Mycolicibacterium smegmatis YhaN AAA domain-containing protein (MSMEG_5002)

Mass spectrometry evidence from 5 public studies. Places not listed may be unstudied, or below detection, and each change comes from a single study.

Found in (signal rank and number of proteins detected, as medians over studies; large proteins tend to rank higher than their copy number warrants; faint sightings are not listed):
cultured cells — #1300 of 3600 (4 studies, 250 to 1400)

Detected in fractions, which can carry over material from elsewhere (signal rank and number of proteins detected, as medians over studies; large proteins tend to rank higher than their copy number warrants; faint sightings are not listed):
cultured cells, ribosomes — #180 of 3100 (1 study)
cultured cells, soluble fraction — #460 of 1600 (1 study)

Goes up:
heat shock 45 °C for 3 h vs 37 °C, wild type [Mycolicibacterium smegmatis MC2 155 cultures grown in 7H9 medium]: 2x (n=3)

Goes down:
ΔaltRP deletion vs ΔaltRP complemented with the altRP operon, zinc-limited [ribosomes purified by sucrose cushion from Mycolicibacterium smegmatis mc2155 cultured in Sauton's medium without zinc supplementation]: 2.6x (n=5)